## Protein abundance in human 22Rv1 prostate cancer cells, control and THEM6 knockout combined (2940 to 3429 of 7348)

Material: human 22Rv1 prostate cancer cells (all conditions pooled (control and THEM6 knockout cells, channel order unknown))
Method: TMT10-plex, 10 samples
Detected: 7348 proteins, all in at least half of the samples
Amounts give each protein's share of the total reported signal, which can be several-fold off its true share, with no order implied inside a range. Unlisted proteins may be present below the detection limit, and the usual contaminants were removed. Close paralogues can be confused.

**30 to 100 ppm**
AAMP, Angio-associated migratory cell protein
ABCC1, Multidrug resistance-associated protein 1
ABI1, Abl interactor 1
ABL1, Tyrosine-protein kinase ABL1
ABLIM1, Actin-binding LIM protein 1
ACSF3, Malonate--CoA ligase ACSF3, mitochondrial
ACTR2, Actin-related protein 2
ADD3, Gamma-adducin
ADSS1, Adenylosuccinate synthetase isozyme 1
AFG2B, ATPase family gene 2 protein homolog B
AFTPH, Aftiphilin
AKAP12, A-kinase anchor protein 12
AKAP13, A-kinase anchor protein 13
AKT1S1, Proline-rich AKT1 substrate 1
ALDH7A1, Alpha-aminoadipic semialdehyde dehydrogenase
ALKBH5, RNA demethylase ALKBH5
AMFR, E3 ubiquitin-protein ligase AMFR
AMPD2, AMP deaminase 2
ANAPC1, Anaphase-promoting complex subunit 1
ANAPC5, Anaphase-promoting complex subunit 5
ANKIB1, Ankyrin repeat and IBR domain-containing protein 1
APOO, MICOS complex subunit MIC26
AR, Androgen receptor
ARAP1, Arf-GAP with Rho-GAP domain, ANK repeat and PH domain-containing protein 1
ARHGEF11, Rho guanine nucleotide exchange factor 11
ARHGEF7, Rho guanine nucleotide exchange factor 7
ARL13B, ADP-ribosylation factor-like protein 13B
ARSA, Arylsulfatase A
AS3MT, Arsenite methyltransferase
ASH1L, Histone-lysine N-methyltransferase ASH1L
ATAD1, Outer mitochondrial transmembrane helix translocase
ATP6AP2, Renin receptor
ATP8B1, Phospholipid-transporting ATPase IC
ATXN3, Ataxin-3
AVL9, Late secretory pathway protein AVL9 homolog
B4GALT1, Beta-1,4-galactosyltransferase 1
BCKDHA, 2-oxoisovalerate dehydrogenase subunit alpha, mitochondrial
BCL10, B-cell lymphoma/leukemia 10
BCL2L13, Bcl-2-like protein 13
BCOR, BCL-6 corepressor
BCS1L, Mitochondrial chaperone BCS1
BLVRB, Flavin reductase (NADPH)
BMI1, Polycomb complex protein BMI-1
BPTF, Nucleosome-remodeling factor subunit BPTF
BRD1, Bromodomain-containing protein 1
BRD7, Bromodomain-containing protein 7
BTF3, Transcription factor BTF3
C11orf68, UPF0696 protein C11orf68
C18orf32, UPF0729 protein C18orf32
CALCOCO2, Calcium-binding and coiled-coil domain-containing protein 2
CARHSP1, Calcium-regulated heat-stable protein 1
CARNMT1, Carnosine N-methyltransferase
CASC3, Protein CASC3
CASP6, Caspase-6
CCDC134, Coiled-coil domain-containing protein 134
CCDC186, Coiled-coil domain-containing protein 186
CCDC22, Coiled-coil domain-containing protein 22
CCDC59, Thyroid transcription factor 1-associated protein 26
CCNB1, G2/mitotic-specific cyclin-B1
CCNL1, Cyclin-L1
CD81, CD81 antigen
CDCA3, Cell division cycle-associated protein 3
CDK5RAP1, Mitochondrial tRNA methylthiotransferase CDK5RAP1
CDK9, Cyclin-dependent kinase 9
CENPB, Major centromere autoantigen B
CENPX, Centromere protein X
CEP250, Centrosome-associated protein CEP250
CEP43, Centrosomal protein 43
CEP85, Centrosomal protein of 85 kDa
CHCHD6, MICOS complex subunit MIC25
CHST14, Carbohydrate sulfotransferase 14
CISD1, CDGSH iron-sulfur domain-containing protein 1
CLP1, Polyribonucleotide 5'-hydroxyl-kinase Clp1
CLYBL, Citramalyl-CoA lyase, mitochondrial
CMBL, Carboxymethylenebutenolidase homolog
CMC2, COX assembly mitochondrial protein 2 homolog
CNOT10, CCR4-NOT transcription complex subunit 10
COA3, Cytochrome c oxidase assembly factor 3 homolog, mitochondrial
COIL, Coilin
COL6A1, Collagen alpha-1(VI) chain
COMMD4, COMM domain-containing protein 4
COQ3, Ubiquinone biosynthesis O-methyltransferase, mitochondrial
COX20, Cytochrome c oxidase assembly protein COX20, mitochondrial
COX7C, Cytochrome c oxidase subunit 7C, mitochondrial
CRELD2, Protein disulfide isomerase CRELD2
CRYBG3, Very large A-kinase anchor protein
CTBP2, C-terminal-binding protein 2
CTNNBL1, Beta-catenin-like protein 1
CUEDC2, CUE domain-containing protein 2
CWF19L1, CWF19-like protein 1
CYB5A, Cytochrome b5
D2HGDH, D-2-hydroxyglutarate dehydrogenase, mitochondrial
DBR1, Lariat debranching enzyme
DCAF13, DDB1- and CUL4-associated factor 13
DCAF6, DDB1- and CUL4-associated factor 6
DCAF7, DDB1- and CUL4-associated factor 7
DCAF8, DDB1- and CUL4-associated factor 8
DCTN4, Dynactin subunit 4
DDR1, Epithelial discoidin domain-containing receptor 1
DDX11/DDX12P/DDX11L8, ATP-dependent DNA helicase DDX11
DDX49, Probable ATP-dependent RNA helicase DDX49
DDX59, Probable ATP-dependent RNA helicase DDX59
DHPS, Deoxyhypusine synthase
DHX34, Probable ATP-dependent RNA helicase DHX34
DHX57, Putative ATP-dependent RNA helicase DHX57
DLG5, Disks large homolog 5
DLGAP5, Disks large-associated protein 5
DNAJA4, DnaJ homolog subfamily A member 4
DNAJC16, DnaJ homolog subfamily C member 16
DNAJC17, DnaJ homolog subfamily C member 17
DNAJC30, DnaJ homolog subfamily C member 30, mitochondrial
DPP8, Dipeptidyl peptidase 8
DR1, Protein Dr1
ECSIT, Evolutionarily conserved signaling intermediate in Toll pathway, mitochondrial
EDC3, Enhancer of mRNA-decapping protein 3
EDEM3, ER degradation-enhancing alpha-mannosidase-like protein 3
EHMT1, Histone-lysine N-methyltransferase EHMT1
EI24, Etoposide-induced protein 2.4 homolog
EIF2AK4, eIF-2-alpha kinase GCN2
EIF2D, Eukaryotic translation initiation factor 2D
EIPR1, EARP and GARP complex-interacting protein 1
ELMOD2, ELMO domain-containing protein 2
ENOX2, Ecto-NOX disulfide-thiol exchanger 2
EPB41, Protein 4.1
ERAL1, GTPase Era, mitochondrial
ERCC5, DNA excision repair protein ERCC-5
ESRRA, Steroid hormone receptor ERR1
FAHD1, Oxaloacetate tautomerase FAHD1, mitochondrial
FAM110B, Protein FAM110B
FAM114A1, Protein NOXP20
FAM120B, Constitutive coactivator of peroxisome proliferator-activated receptor gamma
FAM136A, Protein FAM136A
FAM162A, Protein FAM162A
FAM91A1, Protein FAM91A1
FAM98A, Protein FAM98A
FARP1, FERM, ARHGEF and pleckstrin domain-containing protein 1
FARS2, Phenylalanine--tRNA ligase, mitochondrial
FGFR1OP2, FGFR1 oncogene partner 2
FKBP8, Peptidyl-prolyl cis-trans isomerase FKBP8
FKBP9, Peptidyl-prolyl cis-trans isomerase FKBP9
FLVCR1, Choline/ethanolamine transporter FLVCR1
FN3KRP, Ketosamine-3-kinase
FNBP1, Formin-binding protein 1
FNDC3A, Fibronectin type-III domain-containing protein 3A
FOCAD, Focadhesin
GABPA, GA-binding protein alpha chain
GALNT1, Polypeptide N-acetylgalactosaminyltransferase 1
GCFC2, Intron Large complex component GCFC2
GET4, Golgi to ER traffic protein 4 homolog
GHITM, Growth hormone-inducible transmembrane protein
GINS1, DNA replication complex GINS protein PSF1
GINS3, DNA replication complex GINS protein PSF3
GINS4, DNA replication complex GINS protein SLD5
GLA, Alpha-galactosidase A
GLTP, Glycolipid transfer protein
GNAI2, Guanine nucleotide-binding protein G(i) subunit alpha-2
GNG12, Guanine nucleotide-binding protein G(I)/G(S)/G(O) subunit gamma-12
GNPAT, Dihydroxyacetone phosphate acyltransferase
GOLPH3, Golgi phosphoprotein 3
GPAA1, GPI-anchor transamidase component GPAA1
GPATCH2, G patch domain-containing protein 2
GPR108, Protein GPR108
GPS1, COP9 signalosome complex subunit 1
GPSM1, G-protein-signaling modulator 1
GSTZ1, Maleylacetoacetate isomerase
GTF2H4, General transcription factor IIH subunit 4
GULP1, PTB domain-containing engulfment adapter protein 1
H1-3, Histone H1.3
HARS2, Histidine--tRNA ligase, mitochondrial
HAUS3, HAUS augmin-like complex subunit 3
HERC1, Probable E3 ubiquitin-protein ligase HERC1
HGD, Homogentisate 1,2-dioxygenase
HIGD1A, HIG1 domain family member 1A, mitochondrial
HINT2, Adenosine 5'-monophosphoramidase HINT2
HK2, Hexokinase-2
HMG20B, SWI/SNF-related matrix-associated actin-dependent regulator of chromatin subfamily E member 1-related
HNRNPH2, Heterogeneous nuclear ribonucleoprotein H2
HSDL1, Inactive hydroxysteroid dehydrogenase-like protein 1
HSPA13, Heat shock 70 kDa protein 13
HTATIP2, Protein HTATIP2
IBTK, Inhibitor of Bruton tyrosine kinase
IFT74, Intraflagellar transport protein 74 homolog
IFT80/TRIM59, Intraflagellar transport protein 80 homolog
IGF1R, Insulin-like growth factor 1 receptor
IMPA1, Inositol monophosphatase 1
INPP5K, Inositol polyphosphate 5-phosphatase K
INTS12, Integrator complex subunit 12
INTS13, Integrator complex subunit 13
INTS2, Integrator complex subunit 2
IQSEC1, IQ motif and SEC7 domain-containing protein 1
IRF2BP2, Interferon regulatory factor 2-binding protein 2
IRF3, Interferon regulatory factor 3
ISCU, Iron-sulfur cluster assembly enzyme ISCU
ITGB5, Integrin beta-5
JMJD6, Bifunctional arginine demethylase and lysyl-hydroxylase JMJD6
JPH1, Junctophilin-1
KAT8, Histone acetyltransferase KAT8
KCMF1, E3 ubiquitin-protein ligase KCMF1
KDSR, 3-ketodihydrosphingosine reductase
KIAA2013, Uncharacterized protein KIAA2013
KIF2C, Kinesin-like protein KIF2C
KIF3A, Kinesin-like protein KIF3A
KIF3B, Kinesin-like protein KIF3B
KNSTRN, Small kinetochore-associated protein
L2HGDH, L-2-hydroxyglutarate dehydrogenase, mitochondrial
LACTB2, Endoribonuclease LACTB2
LAMB1, Laminin subunit beta-1
LRRC57, Leucine-rich repeat-containing protein 57
LRWD1, Leucine-rich repeat and WD repeat-containing protein 1
LSM14B, Protein LSM14 homolog B
LYPLA1, Acyl-protein thioesterase 1
M6PR, Cation-dependent mannose-6-phosphate receptor
MACO1, Macoilin
MACROD1, ADP-ribose glycohydrolase MACROD1
MAN1A1, Mannosyl-oligosaccharide 1,2-alpha-mannosidase IA
MAP2K3, Dual specificity mitogen-activated protein kinase kinase 3
MAP2K4, Dual specificity mitogen-activated protein kinase kinase 4
MBLAC2, Acyl-coenzyme A thioesterase MBLAC2
MCEE, Methylmalonyl-CoA epimerase, mitochondrial
MCMBP, Mini-chromosome maintenance complex-binding protein
MCU, Calcium uniporter protein, mitochondrial
MDP1, Magnesium-dependent phosphatase 1
MECR, Enoyl-[acyl-carrier-protein] reductase, mitochondrial
MED13L, Mediator of RNA polymerase II transcription subunit 13-like
MED14, Mediator of RNA polymerase II transcription subunit 14
MED23, Mediator of RNA polymerase II transcription subunit 23
MED24, Mediator of RNA polymerase II transcription subunit 24
MEMO1, Protein MEMO1
METTL1, tRNA (guanine-N(7)-)-methyltransferase
METTL2B/METTL2A, tRNA N(3)-cytidine methyltransferase METTL2B
MICAL3, [F-actin]-monooxygenase MICAL3
MIF4GD, MIF4G domain-containing protein
MINDY4, Probable ubiquitin carboxyl-terminal hydrolase MINDY-4
MPDU1, Mannose-P-dolichol utilization defect 1 protein
MPST, 3-mercaptopyruvate sulfurtransferase
MPZL1, Myelin protein zero-like protein 1
MRFAP1, MORF4 family-associated protein 1
MRPL23, Large ribosomal subunit protein uL23m
MRPL30, Large ribosomal subunit protein uL30m
MRPL48, Large ribosomal subunit protein mL48
MRPL57, Large ribosomal subunit protein mL63
MRPS18B, Small ribosomal subunit protein mS40
MRPS33, Small ribosomal subunit protein mS33
MRPS5, Small ribosomal subunit protein uS5m
MSI1, RNA-binding protein Musashi homolog 1
MSL1, Male-specific lethal 1 homolog
MT-ATP6, ATP synthase F(0) complex subunit a
MT-ATP8, ATP synthase F(0) complex subunit 8
MTARC2, Mitochondrial amidoxime reducing component 2
MTERF4, Transcription termination factor 4, mitochondrial
MTFP1, Mitochondrial fission process protein 1
MTO1, 5-taurinomethyluridine-[tRNA] synthase subunit MTO1, mitochondrial
MTR, Methionine synthase
MYO1E, Unconventional myosin-Ie
MYO5B, Unconventional myosin-Vb
NAA35, N-alpha-acetyltransferase 35, NatC auxiliary subunit
NARS2, Asparaginyl-tRNA synthetase
NCAPH2, Condensin-2 complex subunit H2
NDUFA7, NADH dehydrogenase [ubiquinone] 1 alpha subcomplex subunit 7
NDUFA8, NADH dehydrogenase [ubiquinone] 1 alpha subcomplex subunit 8
NDUFAF1, Complex I intermediate-associated protein 30, mitochondrial
NDUFB1, NADH dehydrogenase [ubiquinone] 1 beta subcomplex subunit 1
NDUFB9, NADH dehydrogenase [ubiquinone] 1 beta subcomplex subunit 9
NDUFS6, NADH dehydrogenase [ubiquinone] iron-sulfur protein 6, mitochondrial
NDUFS8, NADH dehydrogenase [ubiquinone] iron-sulfur protein 8, mitochondrial
NEMP1, Nuclear envelope integral membrane protein 1
NF1, Neurofibromin
NFKB1, Nuclear factor NF-kappa-B p105 subunit
NIBAN1, Protein Niban 1
NLE1, Notchless protein homolog 1
NMD3, 60S ribosomal export protein NMD3
NPM3, Nucleoplasmin-3
NSMCE3, Non-structural maintenance of chromosomes element 3 homolog
NUDCD2, NudC domain-containing protein 2
NUDT16L1, Tudor-interacting repair regulator protein
NUDT2, Bis(5'-nucleosyl)-tetraphosphatase [asymmetrical]
NUP35, Nucleoporin NUP35
NUP43, Nucleoporin Nup43
NUSAP1, Nucleolar and spindle-associated protein 1
NVL, Nuclear valosin-containing protein-like
OCLN, Occludin
ODR4, Protein odr-4 homolog
OMA1, Metalloendopeptidase OMA1, mitochondrial
ORC2, Origin recognition complex subunit 2
ORC5, Origin recognition complex subunit 5
OSBPL1A, Oxysterol-binding protein-related protein 1
OSTF1, Osteoclast-stimulating factor 1
OTUD6B, Deubiquitinase OTUD6B
PAG1, Phosphoprotein associated with glycosphingolipid-enriched microdomains 1
PARD3, Partitioning defective 3 homolog
PARG, Poly(ADP-ribose) glycohydrolase
PARL, Presenilin-associated rhomboid-like protein, mitochondrial
PCBD1, Pterin-4-alpha-carbinolamine dehydratase
PCBD2, Pterin-4-alpha-carbinolamine dehydratase 2
PCCA, Propionyl-CoA carboxylase alpha chain, mitochondrial
PCCB, Propionyl-CoA carboxylase beta chain, mitochondrial
PDLIM1, PDZ and LIM domain protein 1
PEX1, Peroxisomal ATPase PEX1
PEX14, Peroxisomal membrane protein PEX14
PEX6, Peroxisomal ATPase PEX6
PFN2, Profilin-2
PGGT1B, Geranylgeranyl transferase type-1 subunit beta
PHACTR4, Phosphatase and actin regulator 4
PHF5A, PHD finger-like domain-containing protein 5A
PHYH, Phytanoyl-CoA dioxygenase, peroxisomal
PI4KA, Phosphatidylinositol 4-kinase alpha
PIEZO1, Piezo-type mechanosensitive ion channel component 1
PIP4K2B, Phosphatidylinositol 5-phosphate 4-kinase type-2 beta
PITHD1, PITH domain-containing protein 1
PKMYT1, Membrane-associated tyrosine- and threonine-specific cdc2-inhibitory kinase
PLEKHF1, Pleckstrin homology domain-containing family F member 1
PLPBP, Pyridoxal phosphate homeostasis protein
PM20D2, Xaa-Arg dipeptidase
PMS2, Mismatch repair endonuclease PMS2
PNKP, Bifunctional polynucleotide phosphatase/kinase
POGLUT3, Protein O-glucosyltransferase 3
POLD3, DNA polymerase delta subunit 3
POLR1G, DNA-directed RNA polymerase I subunit RPA34
PPIC, Peptidyl-prolyl cis-trans isomerase C
PPM1F, Protein phosphatase 1F
PPOX, Protoporphyrinogen oxidase
PPP1R12C, Protein phosphatase 1 regulatory subunit 12C
PPP1R9A, Neurabin-1
PRIM1, DNA primase small subunit
PRKACA, cAMP-dependent protein kinase catalytic subunit alpha
PRKRA, Interferon-inducible double-stranded RNA-dependent protein kinase activator A
PRMT3, Protein arginine N-methyltransferase 3
PRPF39, Pre-mRNA-processing factor 39
PRPS2, Ribose-phosphate pyrophosphokinase 2
PSMA4, Proteasome subunit alpha type-4
PSMF1, Proteasome inhibitor PI31 subunit
PTBP2, Polypyrimidine tract-binding protein 2
PTDSS1, Phosphatidylserine synthase 1
PTER, N-acetyltaurine hydrolase
PTK2B, Protein-tyrosine kinase 2-beta
PTTG1IP, Pituitary tumor-transforming gene 1 protein-interacting protein
Q6ZSR9, Uncharacterized protein FLJ45252
QTRT2, Queuine tRNA-ribosyltransferase accessory subunit 2
RAB33B, Ras-related protein Rab-33B
RABGEF1, Rab5 GDP/GTP exchange factor
RAI14, Ankycorbin
RANBP9, Ran-binding protein 9
RBM5, RNA-binding protein 5
RCOR3, REST corepressor 3
REEP4, Receptor expression-enhancing protein 4
RFTN1, Raftlin
RIC8A, Chaperone Ric-8A
RIOK3, Serine/threonine-protein kinase RIO3
RIOX2, Ribosomal oxygenase 2
RMC1, Regulator of MON1-CCZ1 complex
RNASEH2A, Ribonuclease H2 subunit A
RNF114, E3 ubiquitin-protein ligase RNF114
RPA3, Replication protein A 14 kDa subunit
RPAP1, RNA polymerase II-associated protein 1
RPL7L1, Ribosomal protein uL30-like
RPS19BP1, Active regulator of SIRT1
RPUSD3, Mitochondrial mRNA pseudouridine synthase RPUSD3
RRP36, Ribosomal RNA processing protein 36 homolog
RRP7A, Ribosomal RNA-processing protein 7 homolog A
RSL24D1, Probable ribosome biogenesis protein RLP24
RTKN, Rhotekin
RTN4IP1, NAD(P)H oxidoreductase RTN4IP1, mitochondrial
RUFY2, RUN and FYVE domain-containing protein 2
RUNDC1, RUN domain-containing protein 1
SAMD1, Sterile alpha motif domain-containing protein 1
SARS2, Serine--tRNA ligase, mitochondrial
SCML2, Sex comb on midleg-like protein 2
SCRN1, Secernin-1
SCYL3, Protein-associating with the carboxyl-terminal domain of ezrin
SDAD1, Protein SDA1 homolog
SDE2, Splicing regulator SDE2
SDSL, Serine dehydratase-like
SEC11C, Signal peptidase complex catalytic subunit SEC11C
SEC24B, Protein transport protein Sec24B
SEMA3D, Semaphorin-3D
SENP6, Sentrin-specific protease 6
SEPHS1, Selenide, water dikinase 1
SERINC1, Serine incorporator 1
SET, Protein SET
SETD1A, Histone-lysine N-methyltransferase SETD1A
SHOC2, Leucine-rich repeat protein SHOC-2
SHPRH, E3 ubiquitin-protein ligase SHPRH
SLBP, Histone RNA hairpin-binding protein
SLC16A1, Monocarboxylate transporter 1
SLC1A4, Neutral amino acid transporter A
SLC25A19, Mitochondrial thiamine pyrophosphate carrier
SLC38A1, Sodium-coupled neutral amino acid symporter 1
SLC39A10, Zinc transporter ZIP10
SLC44A2, Choline transporter-like protein 2
SLU7, Pre-mRNA-splicing factor SLU7
SMAD4, Mothers against decapentaplegic homolog 4
SMAP2, Stromal membrane-associated protein 2
SMARCA2, SWI/SNF-related matrix-associated actin-dependent regulator of chromatin subfamily A member 2
SMC5, Structural maintenance of chromosomes protein 5
SMC6, Structural maintenance of chromosomes protein 6
SMG8, Nonsense-mediated mRNA decay factor SMG8
SMIM12, Small integral membrane protein 12
SMNDC1, Survival of motor neuron-related-splicing factor 30
SMYD3, Histone-lysine N-methyltransferase SMYD3
SNAPIN, SNARE-associated protein Snapin
SNX12, Sorting nexin-12
SNX8, Sorting nexin-8
SP3, Transcription factor Sp3
SPC24, Kinetochore protein Spc24
SPDL1, Protein Spindly
SPECC1, Cytospin-B
SPTLC2, Serine palmitoyltransferase 2
SRBD1, S1 RNA-binding domain-containing protein 1
SRC, Proto-oncogene tyrosine-protein kinase Src
SRFBP1, Serum response factor-binding protein 1
SRGAP3, SLIT-ROBO Rho GTPase-activating protein 3
ST14, Suppressor of tumorigenicity 14 protein
STAM2, Signal transducing adapter molecule 2
STARD10, START domain-containing protein 10
STK24, Serine/threonine-protein kinase 24
STK38, Serine/threonine-protein kinase 38
STMN3, Stathmin-3
STX18, Syntaxin-18
STX3, Syntaxin-3
SURF1, Surfeit locus protein 1
SYNJ1, Synaptojanin-1
SZRD1, SUZ RNA-binding domain-containing
TAF4, Transcription initiation factor TFIID subunit 4
TAPBP, Tapasin
TATDN1, Deoxyribonuclease TATDN1
TBC1D17, TBC1 domain family member 17
TCF20, Transcription factor 20
TCF25, Ribosome quality control complex subunit TCF25
TFE3, Transcription factor E3
TIMM9, Mitochondrial import inner membrane translocase subunit Tim9
TLE3, Transducin-like enhancer protein 3
TM7SF2, Delta(14)-sterol reductase TM7SF2
TM9SF1, Transmembrane 9 superfamily member 1
TM9SF4, Transmembrane 9 superfamily member 4
TMEM126A, Transmembrane protein 126A
TMEM132A, Transmembrane protein 132A
TMEM147, BOS complex subunit TMEM147
TMEM168, Transmembrane protein 168
TMEM65, Transmembrane protein 65
TMEM70, Transmembrane protein 70, mitochondrial
TMT1A, Thiol S-methyltransferase TMT1A
TOMM22, Mitochondrial import receptor subunit TOM22 homolog
TONSL, Tonsoku-like protein
TOP3A, DNA topoisomerase 3-alpha
TPP1, Tripeptidyl-peptidase 1
TRAF2, TNF receptor-associated factor 2
TRIOBP, TRIO and F-actin-binding protein
TSC1, Hamartin
TSTD1, Thiosulfate:glutathione sulfurtransferase
TTC17, Tetratricopeptide repeat protein 17
TTN, Titin
TUBA4A, Tubulin alpha-4A chain
TUSC3, Dolichyl-diphosphooligosaccharide--protein glycosyltransferase subunit TUSC3
TUT1, Speckle targeted PIP5K1A-regulated poly(A) polymerase
TWF2, Twinfilin-2
TYMP, Thymidine phosphorylase
TYW1B/TYW1, S-adenosyl-L-methionine-dependent tRNA 4-demethylwyosine synthase TYW1B
UBE2J1, Ubiquitin-conjugating enzyme E2 J1
UBE2T, Ubiquitin-conjugating enzyme E2 T
UBLCP1, Ubiquitin-like domain-containing CTD phosphatase 1
UBN2, Ubinuclein-2
UBR3, E3 ubiquitin-protein ligase UBR3
URB1, Nucleolar pre-ribosomal-associated protein 1
USP48, Ubiquitin carboxyl-terminal hydrolase 48
UTP11, Probable U3 small nucleolar RNA-associated protein 11
UTP18, U3 small nucleolar RNA-associated protein 18 homolog
VARS2, Valine--tRNA ligase, mitochondrial
VPS11, Vacuolar protein sorting-associated protein 11 homolog
VPS36, Vacuolar protein-sorting-associated protein 36
VPS39, Vam6/Vps39-like protein
VWA5B2, von Willebrand factor A domain-containing protein 5B2
WARS2, Tryptophan--tRNA ligase, mitochondrial
WASH3P/WASH2P/WASHC1, Putative WAS protein family homolog 3
WDR19, WD repeat-containing protein 19
WDR33, pre-mRNA 3' end processing protein WDR33
WDR4, tRNA (guanine-N(7)-)-methyltransferase non-catalytic subunit WDR4
WDR55, WD repeat-containing protein 55
WDR6, tRNA (34-2'-O)-methyltransferase regulator WDR6
WDR81, WD repeat-containing protein 81
XPO5, Exportin-5
YBX2, Y-box-binding protein 2
ZC3H18, Zinc finger CCCH domain-containing protein 18
ZDHHC5, Palmitoyltransferase ZDHHC5
ZFC3H1, Zinc finger C3H1 domain-containing protein
ZKSCAN1, Zinc finger protein with KRAB and SCAN domains 1
ZMYM3, Zinc finger MYM-type protein 3
ZNF250, Zinc finger protein 250
ZNF326, DBIRD complex subunit ZNF326
ZNF622, Cytoplasmic 60S subunit biogenesis factor ZNF622
ZPR1, Zinc finger protein ZPR1